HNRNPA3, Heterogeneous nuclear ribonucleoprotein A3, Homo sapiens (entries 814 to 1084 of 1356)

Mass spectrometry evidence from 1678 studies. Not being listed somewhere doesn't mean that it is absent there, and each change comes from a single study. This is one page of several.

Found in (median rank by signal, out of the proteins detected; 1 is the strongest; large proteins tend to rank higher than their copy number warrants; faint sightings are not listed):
- substantia nigra  rank 870 of 4800 (3 studies, 770 to 2700)
- perirhinal cortex  rank 880 of 4900 (1 study)
- entorhinal cortex  rank 870 of 4800 (1 study)
- anus  rank 640 of 2600 (1 study)
- dermis  rank 630 of 2500 (2 studies, 360 to 910)
- gingival epithelial cells  rank 430 of 1100 (1 study)
- alveoli  rank 480 of 1400 (1 study)
- gastric tumor tissue immune cells  rank 520 of 1600 (1 study)
- NCI-H23 cells  rank 950 of 5400 (2 studies, 740 to 1200)
- left atrial appendage  rank 600 of 2200 (1 study)
- H292 cells  rank 530 of 1700 (1 study)
- motor cortex  rank 720 of 3000 (1 study)
- bone marrow stromal stem cells  rank 800 of 3700 (1 study)
- lateral ganglionic eminence  rank 360 of 770 (1 study)
- epiretinal membrane  rank 440 of 1200 (1 study)
- primary hepatocytes  rank 920 of 4900 (3 studies, 610 to 1000)
- striatum  rank 380 of 840 (1 study)
- adipocytes  rank 810 of 3700 (2 studies, 720 to 900)
- hepatocyte-like cells  rank 770 of 3300 (1 study)
- abdominal aorta  rank 340 of 600 (1 study)
- jejunal enterocytes  rank 1100 of 6200 (1 study)
- subplate  rank 400 of 830 (1 study)
- interventricular septum  rank 1000 of 5400 (1 study)
- sural nerve  rank 440 of 920 (1 study)
- temporal lobe  rank 880 of 3800 (1 study)
- differentiated neural progenitor cells  rank 1100 of 5900 (1 study)
- skeletal muscle myotubes  rank 860 of 3400 (2 studies, 780 to 940)
- endometrial stromal cells  rank 530 of 1300 (1 study)
- liver microtissues  rank 550 of 1300 (1 study)
- left ventricle myocardium  rank 790 of 2700 (2 studies, 330 to 1300)
- vestibular schwannoma  rank 350 of 530 (1 study)
- medial ganglionic eminence  rank 430 of 760 (1 study)
- left ventricle  rank 1100 of 5000 (5 studies, 610 to 1300)
- SGBS preadipocytes  rank 790 of 2600 (1 study)
- dermal interstitial fluid  rank 560 of 1300 (1 study)
- meninges  rank 820 of 2800 (2 studies, 610 to 1000)
- mesangial cells  rank 1300 of 6800 (1 study)
- brainstem  rank 1000 of 4000 (1 study)
- dorsal subventricular zone  rank 440 of 770 (1 study)
- uterine fluid  rank 780 of 2400 (1 study)
- myocardium  rank 850 of 2800 (1 study)
- gastric tumor tissue  rank 620 of 1500 (1 study)
- cultured breast cell line  rank 1300 of 6900 (1 study)
- parietal cortex  rank 1000 of 3700 (1 study)
- RT-112 cells  rank 830 of 2600 (2 studies, 150 to 1500)
- iris  rank 870 of 2800 (1 study)
- lymph node perfusate  rank 640 of 1500 (1 study)
- blood serum  rank 610 of 1300 (1 study)
- triple-negative breast cancer cells  rank 820 of 2300 (1 study)
- carotid artery  rank 800 of 2200 (1 study)
- skull  rank 1100 of 4200 (2 studies, 570 to 1700)
- white matter  rank 790 of 2000 (6 studies, 490 to 1400)
- cerebellar white matter  rank 530 of 890 (1 study)
- pleura  rank 1300 of 5500 (1 study)
- podocytes  rank 890 of 2400 (1 study)
- ocular surface  rank 720 of 1600 (1 study)
- spinal cord  rank 520 of 820 (1 study)
- skull bone marrow  rank 1200 of 4300 (1 study)
- hTERT-BJ-5ta fibroblasts  rank 910 of 2300 (1 study)
- drain fluid  rank 740 of 1500 (1 study)
- OSU-CLL cells  rank 560 of 840 (1 study)
- inner annulus fibrosus  rank 610 of 970 (1 study)
- small intestine epithelium  rank 580 of 890 (1 study)
- gastric tumor stroma  rank 770 of 1500 (1 study)
- seminal vesicle  rank 840 of 1800 (1 study)
- tear fluid  rank 1100 of 3000 (5 studies, 490 to 1800)
- surgical drain fluid  rank 820 of 1700 (1 study)
- HepaRG cells  rank 940 of 2200 (3 studies, 550 to 1000)
- skeletal muscle fibers  rank 960 of 2300 (6 studies, 630 to 1900)
- bile  rank 910 of 2000 (2 studies, 770 to 1000)
- NCI-H292 cells  rank 920 of 2000 (1 study)
- follicular fluid  rank 640 of 980 (1 study)
- 2-cell embryo  rank 1600 of 6100 (1 study)
- gingival crevicular fluid  rank 620 of 880 (1 study)
- tear fluid and conjunctival cells  rank 700 of 1100 (1 study)
- heart left ventricle  rank 1200 of 3100 (5 studies, 1100 to 1400)
- soleus muscle  rank 1500 of 4700 (2 studies, 860 to 2200)
- right ventricle myocardium  rank 1200 of 2600 (1 study)
- sputum  rank 1100 of 2200 (2 studies, 390 to 1800)
- medulla oblongata  rank 1200 of 2900 (1 study)
- skeletal muscle  rank 1100 of 2300 (14 studies, middle half 850 to 1200)
- appendix  rank 1100 of 2000 (1 study)
- sperm  rank 1800 of 5000 (4 studies, 470 to 2500)
- MRC-5 cells (Homo sapiens with Simian adenovirus Y25 with Severe acute respiratory syndrome coronavirus 2)  rank 2000 of 5900 (1 study)
- gingival crevicular fluid (Homo sapiens with microbial community)  rank 1400 of 2500 (1 study)
- mural thrombus  rank 1200 of 1700 (1 study)
- dental plaque (microbial community with Homo sapiens)  rank 1400 of 2500 (1 study)
- blood  rank 1400 of 2200 (2 studies, 570 to 2200)
- HFE145 cells  rank 1400 of 2400 (1 study)
- blood platelets  rank 2200 of 4100 (1 study)
- platelets  rank 2200 of 3600 (2 studies, 1700 to 2600)
- HFF cells infected with parasites (Toxoplasma gondii with Homo sapiens)  rank 2300 of 4000 (1 study)

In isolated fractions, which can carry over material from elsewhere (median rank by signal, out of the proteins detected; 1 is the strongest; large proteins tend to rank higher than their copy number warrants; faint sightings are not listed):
- HAP1 cells, nucleus  rank 7 of 2400 (1 study)
- KBM-7 cells, chromatin  rank 18 of 3200 (1 study)
- U2OS cells, chromatin  rank 20 of 3600 (2 studies, 19 to 20)
- kidney organoids, extracellular matrix  rank 23 of 3500 (1 study)
- HEK293 cells, chromatin  rank 30 of 4500 (1 study)
- HEK293 cells, nucleus  rank 16 of 1200 (1 study)
- HEK293 cells, nucleoplasm  rank 29 of 3700 (2 studies, 14 to 44)
- engineered vascular tissue, ECM-enriched extract (guanidine)  rank 49 of 7800 (1 study)
- MDA-MB-231 cells, nucleus  rank 38 of 4600 (1 study)
- U2OS cells, microtubule-enriched residue  rank 32 of 2800 (1 study)
- frontal cortex, sarkosyl-insoluble fraction  rank 28 of 2100 (1 study)
- REH cells, nucleus  rank 23 of 1400 (1 study)
- HEK293 cells, Sarkosyl-soluble fraction  rank 38 of 3300 (1 study)
- HEK293F cells, nucleus  rank 50 of 5100 (1 study)
- Jurkat cells, nucleus  rank 31 of 1900 (1 study)
- MDS-L cells, nucleus  rank 35 of 2400 (1 study)
- HEK293T cells, FUS droplets  rank 37 of 2400 (1 study)
- cerebral cortex, sarkosyl-insoluble fraction  rank 35 of 1800 (1 study)
- fibroblasts, nucleus (Homo sapiens with Murine respirovirus)  rank 69 of 6600 (1 study)
- iPSC-derived cortical neurons, insoluble fraction  rank 49 of 3200 (1 study)
- RPE1 cells, DNA-protein cross-links  rank 42 of 2200 (1 study)
- BEAS-2B cells, nucleus  rank 54 of 3600 (1 study)
- brain, sarkosyl-insoluble fraction  rank 46 of 2500 (1 study)
- fibroblasts, nucleus  rank 80 of 6600 (1 study)
- naive pluripotent stem cells, chromatin  rank 75 of 5600 (1 study)
- MIA PaCa-2 cells, membranes  rank 56 of 2300 (1 study)
- A549 cells, nucleus  rank 46 of 1500 (1 study)
- kidney organoids, cellular fraction  rank 80 of 4100 (1 study)
- SU-DHL-5 cells, chromatin  rank 73 of 3400 (1 study)
- U2OS cells, nucleus  rank 64 of 2300 (2 studies, 19 to 110)
- SH-SY5Y cells, cell surface  rank 67 of 2300 (1 study)
- fetal cortex cerebroids, soluble ECM fraction  rank 76 of 2800 (1 study)
- fetal cortex cerebroids, cellular CHAPS-soluble fraction  rank 75 of 2700 (1 study)
- HCT116 cells, nucleus  rank 81 of 3100 (4 studies, 12 to 150)
- NGP cells, plasma membrane  rank 120 of 5500 (1 study)
- Huh7 cells, nucleus  rank 110 of 4200 (1 study)
- retina, lysis buffer extract  rank 110 of 4400 (1 study)
- OE21 cells, culture medium  rank 60 of 1200 (1 study)
- HEK293T cells, microsomes  rank 140 of 6400 (1 study)
- HL-60 cells, SMA-resistant membranes  rank 66 of 1400 (1 study)
- KG-1a cells, SMA-resistant membranes  rank 100 of 2700 (1 study)
- rhabdomyosarcoma cells, membranes  rank 130 of 4500 (1 study)
- HEK293T cells, polyG inclusions  rank 53 of 520 (1 study)
- K562 cells, lysosomal insoluble fraction  rank 140 of 3600 (1 study)
- U2OS cells, SDS-insoluble fraction  rank 77 of 1000 (1 study)
- 1411H cells, culture medium  rank 81 of 990 (1 study)
- cerebral cortex, microvessels  rank 200 of 6100 (1 study)
- MCF7 cells, nucleus  rank 85 of 980 (1 study)
- NCCIT cells, membranes  rank 160 of 3400 (1 study)
- H1299 cells, nuclear inclusions  rank 160 of 3300 (1 study)
- NCI-H358 tumoroids, extracellular matrix extract  rank 140 of 2500 (1 study)
- pancreatic cancer stem cells, culture medium  rank 110 of 1400 (1 study)
- iPSC-derived cardiac fibroblast matrix, decellularized extracellular matrix  rank 220 of 5700 (1 study)
- KU812 cells, RNA-binding proteome  rank 110 of 1400 (1 study)
- K562 cells, NP-40-soluble fraction  rank 210 of 5400 (1 study)
- HL-60 cells, nucleus  rank 120 of 1600 (2 studies, 60 to 180)
- engineered vascular tissue, soluble extract  rank 280 of 8100 (1 study)
- cerebral cortex, insoluble fraction  rank 110 of 1200 (1 study)
- BxPC-3 cells, culture medium  rank 160 of 2600 (1 study)
- HD-MB03 cells, nucleus  rank 150 of 2200 (1 study)
- 16HBE14o- cells, microvesicles  rank 200 of 3800 (1 study)
- pancreatic cancer cells, culture medium  rank 120 of 1300 (1 study)
- glioblastoma cells, mitochondria-associated membranes  rank 300 of 7500 (1 study)
- HEK293 cells, extracellular vesicles  rank 97 of 770 (1 study)
- HEK293 cells, exported nanoparticle-condensate complexes  rank 180 of 2500 (1 study)
- activated naive B cells, membranes  rank 60 of 290 (1 study)
- coronary artery endothelial cells, nucleus  rank 120 of 1200 (1 study)
- pancreatic cancer cell lines, cell surface  rank 210 of 3600 (1 study)
- NLF cells, plasma membrane  rank 240 of 4300 (1 study)
- NALM-6 cells, SMA-resistant membranes  rank 90 of 580 (1 study)
- SH-SY5Y cells, extracellular neuromelanin-like granules  rank 170 of 1900 (1 study)
- apoptotic bodies, extracellular vesicles  rank 180 of 2200 (1 study)
- virions (Zaire ebolavirus with Homo sapiens)  rank 220 of 3300 (1 study)
- HNSCC cell lines, culture medium  rank 210 of 3000 (1 study)
- BLaER1 cells, chromatin  rank 270 of 4800 (1 study)
- HEK293T cells, REEP5-positive ER membrane vesicles  rank 240 of 3700 (1 study)
- retina, RIPA buffer extract  rank 270 of 4600 (1 study)
- pancreatic ductal adenocarcinoma cells, secretome  rank 240 of 3100 (1 study)
- IMR-90 cells, insoluble fraction  rank 370 of 7300 (1 study)
- IMR-90 cells, soluble fraction  rank 360 of 7100 (1 study)
- RPE1 cells, chromatin  rank 290 of 4600 (1 study)
- foreskin fibroblasts, nucleus  rank 290 of 4500 (1 study)
- breast cancer bone metastatic cells, Dact1 condensates  rank 140 of 1100 (1 study)
- RS4;11 cells, cell surface  rank 230 of 2600 (1 study)
- HEK293F cells, sucrose cushion pellet  rank 200 of 2000 (1 study)
- LN-308 cells, culture medium  rank 150 of 1100 (1 study)
- K562 cells, lysosomes  rank 280 of 3700 (1 study)
- K562 cells, SMA-resistant membranes  rank 120 of 710 (1 study)
- HEK293 cells, culture medium  rank 240 of 2500 (1 study)
- H69AR cells, membranes  rank 140 of 830 (1 study)
- BEL-1 cells, cell surface  rank 230 of 2300 (1 study)
- fibroblasts, ribosomes  rank 98 of 400 (1 study)
- hippocampus, extracellular matrix  rank 110 of 500 (1 study)
- prefrontal cortex, extracellular matrix  rank 93 of 350 (1 study)
- brain, extracellular matrix  rank 180 of 1200 (1 study)
- 16HBE14o- cells, extracellular vesicles  rank 170 of 1200 (1 study)
- cerebellum, extracellular matrix  rank 100 of 390 (1 study)
- THP-1 cells, culture medium  rank 230 of 2000 (1 study)
- SiHa cells, cytoplasm  rank 240 of 2200 (1 study)
- HCT116 cells, membranes  rank 290 of 3100 (2 studies, 160 to 420)
- Expi293F cells, extracellular vesicles  rank 280 of 2900 (1 study)
- HCT116 cells, culture medium  rank 260 of 2400 (2 studies)
- brain microvessels, microvessels  rank 220 of 1600 (1 study)
- activated naive B cells, organelles  rank 120 of 470 (1 study)
- COLO 205 cells, culture medium  rank 260 of 2200 (1 study)
- REH cells, cell surface  rank 260 of 2300 (1 study)
- brain microvascular endothelial cells, culture medium  rank 220 of 1700 (1 study)
- aorta, heparin cation exchange peak  rank 240 of 1900 (1 study)
- prostate cancer cells, culture medium  rank 340 of 3600 (2 studies, 150 to 520)
- U937 cells, culture medium  rank 260 of 2100 (1 study)
- OMM2.5 cells, extracellular vesicles  rank 220 of 1600 (1 study)
- angular gyrus, sarkosyl-insoluble fraction  rank 490 of 7500 (1 study)
- NCI-H358 cells in decellularized lung scaffold, extracellular matrix extract (Homo sapiens with Rattus norvegicus)  rank 310 of 3000 (1 study)
- cingulate gyrus, sarkosyl-insoluble fraction  rank 190 of 1100 (1 study)
- liver, low-speed pellet  rank 350 of 3600 (1 study)
- MCF-7 cells, extracellular vesicles  rank 270 of 2100 (1 study)
- H1703 cells, culture medium  rank 200 of 1100 (1 study)
- cancer-associated myofibroblasts, culture medium  rank 190 of 1000 (1 study)
- IMR-90 cells, lysosomes  rank 220 of 1300 (1 study)
- PC-3 cells, extracellular vesicles  rank 370 of 3600 (1 study)
- neuroblastoma tumoroids, culture medium  rank 220 of 1200 (1 study)
- skin, cellular extract  rank 240 of 1500 (1 study)
- MEG-01 cells, secretome  rank 300 of 2300 (1 study)
- H522 cells, culture medium  rank 220 of 1300 (1 study)
- BJ fibroblasts, protein aggregates  rank 240 of 1500 (1 study)
- PNT2 cells, membranes  rank 350 of 3000 (1 study)
- Huh7 cells, polysomes (Homo sapiens with Poliovirus)  rank 210 of 990 (1 study)
- Jurkat cells, SMA-resistant membranes  rank 250 of 1500 (1 study)
- KE-37 cells, centrosomes  rank 360 of 3000 (1 study)
- circulating angiogenic cells, culture medium  rank 220 of 1100 (1 study)
- amniotic mesenchymal stem cells, culture medium  rank 210 of 970 (1 study)
- SH-SY5Y cells, plasma membrane  rank 450 of 4600 (1 study)
- amniotic epithelial cells, culture medium  rank 200 of 890 (1 study)
- H1299 cells, extracellular vesicles  rank 170 of 640 (1 study)
- KM12L4a cells, culture medium  rank 350 of 2700 (1 study)
- fetal cortex cerebroids, insoluble extracellular matrix fraction  rank 340 of 2500 (1 study)
- trophectoderm stem cells, nanovesicles  rank 310 of 2100 (1 study)
- parietal cortex, extracellular matrix  rank 170 of 590 (1 study)
- foreskin fibroblasts, cytoplasm  rank 530 of 5900 (1 study)
- umbilical vein endothelial cells, mitochondria  rank 370 of 2900 (1 study)
- 16HBE14o- cells, microvesicles (Homo sapiens with Mycobacteroides abscessus)  rank 470 of 4500 (1 study)
- BV-173 cells, cell surface  rank 350 of 2500 (1 study)
- placenta, extracellular matrix  rank 230 of 1100 (1 study)
- glioblastoma cells, culture medium  rank 340 of 2400 (1 study)
- HUVEC, culture medium  rank 390 of 3100 (1 study)
- HCT116 cells, cytoplasm  rank 400 of 3200 (1 study)
- brain microvascular endothelial cells, extracellular vesicles  rank 380 of 2900 (1 study)
- COLO 205 cells, extracellular vesicles  rank 330 of 2100 (1 study)
- bone marrow mesenchymal stromal cells, culture medium  rank 320 of 1900 (1 study)
- HCT116 cells, nucleoli  rank 220 of 970 (1 study)
- Caco-2 cells, culture medium  rank 330 of 2100 (2 studies, 320 to 350)
- SUP-B15 cells, cell surface  rank 370 of 2300 (1 study)
- C-33 A cells, cytoplasm  rank 360 of 2300 (1 study)
- AC16 cells, extracellular vesicles  rank 340 of 2000 (1 study)
- fibroblasts, mitochondria  rank 370 of 2300 (1 study)
- lung, insoluble fraction  rank 290 of 1400 (1 study)
- pancreatic cancer cell lines, culture medium  rank 500 of 4100 (1 study)
- colorectal cancer cell lines, culture medium  rank 500 of 4100 (1 study)
- MIA PaCa-2 cells, culture medium  rank 400 of 2600 (2 studies, 260 to 540)
- HAP1 cells, mitochondria  rank 420 of 2700 (1 study)
- neutrophils, cytosol  rank 310 of 1500 (1 study)
- HaCaT cells, culture medium  rank 290 of 1300 (1 study)
- LAPC-4 cells, extracellular vesicles  rank 610 of 5600 (1 study)
- HT-29 cells, culture medium  rank 380 of 2200 (1 study)
- iPSC-derived astrocytes, culture medium  rank 460 of 3100 (1 study)
- TOM-1 cells, cell surface  rank 390 of 2300 (1 study)
- keratinocytes, integrin adhesion complexes  rank 310 of 1500 (1 study)
- SEM cells, cell surface  rank 400 of 2400 (1 study)
- ARH-77 cells, cell surface  rank 410 of 2500 (1 study)
- stem cells from human exfoliated deciduous teeth, culture medium  rank 380 of 2100 (1 study)
- HCT116 cells, extracellular vesicles  rank 360 of 1800 (1 study)
- SK-OV-3 cells, extracellular vesicles  rank 280 of 1200 (1 study)
- Huh7 cells, polysomes  rank 260 of 990 (1 study)
- HEK293F cells, microsomes  rank 500 of 3500 (1 study)
- KOPN-8 cells, cell surface  rank 390 of 2100 (1 study)
- mammary epithelial cells, ribosomes  rank 250 of 880 (1 study)
- trophectoderm stem cells, cell surface  rank 270 of 1000 (1 study)
- PC-3 cells, membranes  rank 590 of 4600 (1 study)
- HIPEC cells, extracellular vesicles (Homo sapiens with Human betaherpesvirus 5)  rank 420 of 2300 (1 study)